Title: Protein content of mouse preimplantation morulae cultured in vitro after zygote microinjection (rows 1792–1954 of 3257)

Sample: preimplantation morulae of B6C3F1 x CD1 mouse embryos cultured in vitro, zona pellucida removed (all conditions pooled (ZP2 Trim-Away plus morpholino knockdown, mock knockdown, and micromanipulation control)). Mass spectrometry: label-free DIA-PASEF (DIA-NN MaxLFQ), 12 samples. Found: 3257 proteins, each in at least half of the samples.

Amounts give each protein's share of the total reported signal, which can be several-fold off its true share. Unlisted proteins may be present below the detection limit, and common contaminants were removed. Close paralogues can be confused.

• Syngr3 – Synaptogyrin-3 | 56 ppm
• Ctu2 – Cytoplasmic tRNA 2-thiolation protein 2 | 56 ppm
• Necap1 – Adaptin ear-binding coat-associated protein 1 | 56 ppm
• Exosc7 – Exosome complex exonuclease RRP42 | 56 ppm
• Ska3 – SKA complex subunit 3 | 56 ppm
• Srsf5 – Serine/arginine-rich splicing factor 5 | 56 ppm
• Gfer – FAD-linked sulfhydryl oxidase ALR | 56 ppm
• Chmp1a – Charged multivesicular body protein 1a | 56 ppm
• Rps7 – Small ribosomal subunit protein eS7 | 56 ppm
• Glmn – Glomulin | 56 ppm
• Myh11 – Myosin-11 | 56 ppm
• Itgb1 – Integrin beta-1 | 56 ppm
• Carm1 – Histone-arginine methyltransferase CARM1 | 56 ppm
• Cryz – Quinone oxidoreductase | 56 ppm
• Eif4g2 – Eukaryotic translation initiation factor 4 gamma 2 | 56 ppm
• Snrpb/Snrpn – Small nuclear ribonucleoprotein-associated protein B | 56 ppm
• Rab3il1 – RAB3A interacting protein (rabin3)-like 1 | 56 ppm
• Cast – Calpastatin | 56 ppm
• Eif2b1 – Translation initiation factor eIF2B subunit alpha | 55 ppm
• Atp1b1 – Sodium/potassium-transporting ATPase subunit beta-1 | 55 ppm
• Cpox – Oxygen-dependent coproporphyrinogen-III oxidase, mitochondrial | 55 ppm
• Acbd7 – Acyl-CoA-binding domain-containing protein 7 | 55 ppm
• Ccdc25 – Coiled-coil domain-containing protein 25 | 55 ppm
• Rpl14 – Large ribosomal subunit protein eL14 | 55 ppm
• Cdipt – CDP-diacylglycerol--inositol 3-phosphatidyltransferase | 55 ppm
• Golph3 – Golgi phosphoprotein 3 | 55 ppm
• Wdr48 – WD repeat-containing protein 48 | 55 ppm
• Nudt2 – Bis(5'-nucleosyl)-tetraphosphatase [asymmetrical] | 55 ppm
• Nosip – Nitric oxide synthase-interacting protein | 55 ppm
• Rabep2 – Rab GTPase-binding effector protein 2 | 55 ppm
• Iars2 – Isoleucine--tRNA ligase, mitochondrial | 55 ppm
• Pdpk1 – 3-phosphoinositide-dependent protein kinase 1 | 55 ppm
• Ankrd44 – Serine/threonine-protein phosphatase 6 regulatory ankyrin repeat subunit B | 55 ppm
• Ppp4r2 – Serine/threonine-protein phosphatase 4 regulatory subunit 2 | 55 ppm
• Hnrnpul2 – Heterogeneous nuclear ribonucleoprotein U-like protein 2 | 55 ppm
• Brap – BRCA1-associated protein | 54 ppm
• Gprc5c – G protein-coupled receptor, family C, group 5, member C | 54 ppm
• Tmed3 – Transmembrane emp24 domain-containing protein 3 | 54 ppm
• Pik3cd – Phosphatidylinositol 4,5-bisphosphate 3-kinase catalytic subunit delta isoform | 54 ppm
• Aaas – Aladin | 54 ppm
• Ptrh2 – Peptidyl-tRNA hydrolase 2, mitochondrial | 54 ppm
• Riok3 – Serine/threonine-protein kinase RIO3 | 54 ppm
• Necap2 – Adaptin ear-binding coat-associated protein 2 | 54 ppm
• Timm10b – Mitochondrial import inner membrane translocase subunit Tim10 B | 54 ppm
• Usp10 – Ubiquitin carboxyl-terminal hydrolase 10 | 54 ppm
• Plk1 – Serine/threonine-protein kinase PLK1 | 54 ppm
• Ndufa7 – NADH dehydrogenase [ubiquinone] 1 alpha subcomplex subunit 7 | 54 ppm
• Gart – Trifunctional purine biosynthetic protein adenosine-3 | 54 ppm
• Wdr45b – WD repeat domain phosphoinositide-interacting protein 3 | 54 ppm
• Gfm1 – Elongation factor G, mitochondrial | 54 ppm
• Sf1 – Splicing factor 1 | 54 ppm
• Usp46 – Ubiquitin carboxyl-terminal hydrolase 46 | 54 ppm
• Nup98 – Nuclear pore complex protein Nup98-Nup96 | 54 ppm
• Prps1 – Ribose-phosphate pyrophosphokinase 1 | 54 ppm
• Znhit3 – Zinc finger HIT domain-containing protein 3 | 54 ppm
• Rsl1d1 – Ribosomal L1 domain-containing protein 1 | 53 ppm
• Wdtc1 – WD and tetratricopeptide repeats protein 1 | 53 ppm
• Apool – MICOS complex subunit Mic27 | 53 ppm
• Fam107b – Protein FAM107B | 53 ppm
• Wnk1 – Serine/threonine-protein kinase WNK1 | 53 ppm
• Ipo4 – Importin-4 | 53 ppm
• Rpl28 – Large ribosomal subunit protein eL28 | 53 ppm
• Ctnnb1 – Catenin beta-1 | 53 ppm
• Ctsb – Cathepsin B | 53 ppm
• Ppm1f – Protein phosphatase 1F | 53 ppm
• Sesn2 – Sestrin-2 | 53 ppm
• Creb1 – Cyclic AMP-responsive element-binding protein 1 | 53 ppm
• Mrpl39 – Large ribosomal subunit protein mL39 | 53 ppm
• Hmg20a – High mobility group protein 20A | 53 ppm
• Rcor1 – REST corepressor 1 | 53 ppm
• Snx6 – Sorting nexin-6 | 53 ppm
• Gins2 – DNA replication complex GINS protein PSF2 | 53 ppm
• Rnpep – Aminopeptidase B | 53 ppm
• Mesd – LRP chaperone MESD | 53 ppm
• Prkar2a – cAMP-dependent protein kinase type II-alpha regulatory subunit | 53 ppm
• Shmt2 – Serine hydroxymethyltransferase, mitochondrial | 53 ppm
• Scamp2 – Secretory carrier-associated membrane protein 2 | 53 ppm
• Eif3c – Eukaryotic translation initiation factor 3 subunit C | 53 ppm
• Wipi2 – WD repeat domain phosphoinositide-interacting protein 2 | 53 ppm
• Pccb – Propionyl-CoA carboxylase beta chain, mitochondrial | 53 ppm
• Palm3 – Paralemmin-3 | 53 ppm
• Ubl4a – Ubiquitin-like protein 4A | 52 ppm
• Rab22a – Ras-related protein Rab-22A | 52 ppm
• Ngly1 – Peptide-N(4)-(N-acetyl-beta-glucosaminyl)asparagine amidase | 52 ppm
• Tmed4 – Transmembrane emp24 domain-containing protein 4 | 52 ppm
• Tmem168 – Transmembrane protein 168 | 52 ppm
• Cog3 – Conserved oligomeric Golgi complex subunit 3 | 52 ppm
• Ndufb6 – NADH dehydrogenase [ubiquinone] 1 beta subcomplex subunit 6 | 52 ppm
• Coprs – Coordinator of PRMT5 and differentiation stimulator | 52 ppm
• Sox15 – Transcription factor SOX-15 | 52 ppm
• Snx2 – Sorting nexin-2 | 52 ppm
• Clptm1 – Putative lipid scramblase CLPTM1 | 52 ppm
• Ctsc – Dipeptidyl peptidase 1 | 52 ppm
• Cks2 – Cyclin-dependent kinases regulatory subunit 2 | 52 ppm
• Sdr9c7 – Short-chain dehydrogenase/reductase family 9C member 7 | 52 ppm
• Rprd1a – Regulation of nuclear pre-mRNA domain-containing protein 1A | 52 ppm
• Ube2e2/Ube2e3 – Ubiquitin-conjugating enzyme E2 E2 | 52 ppm
• Nopchap1 – NOP protein chaperone 1 | 52 ppm
• Ppp4r1 – Serine/threonine-protein phosphatase 4 regulatory subunit 1 | 52 ppm
• Afdn – Afadin | 52 ppm
• Pef1 – Peflin | 52 ppm
• Sytl4 – Synaptotagmin-like protein 4 | 51 ppm
• Zc3hc1 – Zinc finger C3HC-type protein 1 | 51 ppm
• Mnat1 – CDK-activating kinase assembly factor MAT1 | 51 ppm
• Pdcd2l – Programmed cell death protein 2-like | 51 ppm
• Tgoln1 – Trans-Golgi network integral membrane protein 1 | 51 ppm
• Gla – Alpha-galactosidase A | 51 ppm
• Pld1 – Phospholipase | 51 ppm
• Rab27a – Ras-related protein Rab-27A | 51 ppm
• Maip1 – m-AAA protease-interacting protein 1, mitochondrial | 51 ppm
• Ppil4 – Peptidyl-prolyl cis-trans isomerase-like 4 | 51 ppm
• Ddhd1 – DDHD domain containing 1 | 51 ppm
• Amacr – Alpha-methylacyl-CoA racemase | 51 ppm
• Nif3l1 – NIF3-like protein 1 | 51 ppm
• Drg2 – Developmentally-regulated GTP-binding protein 2 | 51 ppm
• Btrc – F-box/WD repeat-containing protein 1A | 51 ppm
• Elmod2 – ELMO domain-containing protein 2 | 51 ppm
• Oxsr1 – Serine/threonine-protein kinase OSR1 | 51 ppm
• Ipo8 – Importin-8 | 51 ppm
• C2cd5 – C2 domain-containing protein 5 | 51 ppm
• Sco2 – Protein SCO2 homolog, mitochondrial | 51 ppm
• Gigyf2 – GRB10-interacting GYF protein 2 | 51 ppm
• C130073F10Rik – RIKEN cDNA C130073F10 gene | 51 ppm
• Ndufs7 – NADH dehydrogenase [ubiquinone] iron-sulfur protein 7, mitochondrial | 51 ppm
• Prkab1 – 5'-AMP-activated protein kinase subunit beta-1 | 51 ppm
• Exosc4 – Exosome complex component RRP41 | 51 ppm
• Egln1 – Egl nine homolog 1 | 51 ppm
• Wdr20 – WD repeat-containing protein 20 | 51 ppm
• Yme1l1 – ATP-dependent zinc metalloprotease YME1L1 | 51 ppm
• Dhrs1 – Dehydrogenase/reductase SDR family member 1 | 50 ppm
• Q9CRC3 – UPF0235 protein C15orf40 homolog | 50 ppm
• Mpi – Mannose-6-phosphate isomerase | 50 ppm
• C3 – Complement C3 | 50 ppm
• Ube2z – Ubiquitin-conjugating enzyme E2 Z | 50 ppm
• Arpc5 – Actin-related protein 2/3 complex subunit 5 | 50 ppm
• Ivns1abp – Influenza virus NS1A-binding protein homolog | 50 ppm
• Mrps23 – Small ribosomal subunit protein mS23 | 50 ppm
• Rras2 – Ras-related protein R-Ras2 | 50 ppm
• Abcd3 – ATP-binding cassette sub-family D member 3 | 50 ppm
• Thumpd1 – THUMP domain-containing protein 1 | 50 ppm
• Polr1f – DNA-directed RNA polymerase I subunit RPA43 | 50 ppm
• Pou5f1 – POU domain, class 5, transcription factor 1 | 50 ppm
• Ndc80 – Kinetochore protein NDC80 homolog | 50 ppm
• Gba1 – Lysosomal acid glucosylceramidase | 50 ppm
• Nup205 – Nucleoporin 205 | 50 ppm
• Mapre2 – Microtubule-associated protein RP/EB family member 2 | 50 ppm
• Rpl36a – Large ribosomal subunit protein eL42 | 50 ppm
• Naxd – ATP-dependent (S)-NAD(P)H-hydrate dehydratase | 50 ppm
• Arpc1a – Actin-related protein 2/3 complex subunit 1A | 50 ppm
• Stx3 – Syntaxin-3 | 50 ppm
• Dctn3 – Dynactin subunit 3 | 50 ppm
• Abcf3 – ATP-binding cassette sub-family F member 3 | 50 ppm
• Prkcd – Protein kinase C delta type | 49 ppm
• Anxa4 – Annexin A4 | 49 ppm
• Glg1 – Golgi apparatus protein 1 | 49 ppm
• Tmem109 – Voltage-gated monoatomic cation channel TMEM109 | 49 ppm
• Bzw2 – eIF5-mimic protein 1 | 49 ppm
• Cnot3 – CCR4-NOT transcription complex subunit 3 | 49 ppm
• Mat1a – S-adenosylmethionine synthase isoform type-1 | 49 ppm
• Sco1 – Protein SCO1 homolog, mitochondrial | 49 ppm
• Cpe – Carboxypeptidase E | 49 ppm
• Scpep1 – Retinoid-inducible serine carboxypeptidase | 49 ppm
• Lin7c – Protein lin-7 homolog C | 49 ppm